== homolog of zebrafish ES1 (RGD1303003), Rattus norvegicus ==

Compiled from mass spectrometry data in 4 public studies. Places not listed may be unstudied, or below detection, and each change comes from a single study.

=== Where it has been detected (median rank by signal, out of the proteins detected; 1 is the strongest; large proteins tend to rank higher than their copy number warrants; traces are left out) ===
• right ventricle	rank 94 of 5300 (1 study)
• left ventricle	rank 120 of 5400 (1 study)
• left atrium	rank 210 of 5600 (1 study)
• right atrium	rank 220 of 5700 (1 study)
• cochlea	rank 220 of 2000 (1 study)
• neurointermediate lobe of pituitary	rank 970 of 7800 (1 study)

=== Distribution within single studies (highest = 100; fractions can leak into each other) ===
• right ventricle 100, left ventricle 84, left atrium 28, right atrium 26

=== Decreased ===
• neonatal rat ventricular myocytes in culture | Tbx18 transduction vs GFP transduction | 1.4× (n=5)

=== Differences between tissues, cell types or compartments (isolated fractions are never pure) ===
• heart tissue of rats | left atrium vs left ventricle | 3× lower (n=3)
• heart tissue of rats | right atrium vs right ventricle | 3.9× lower (n=3)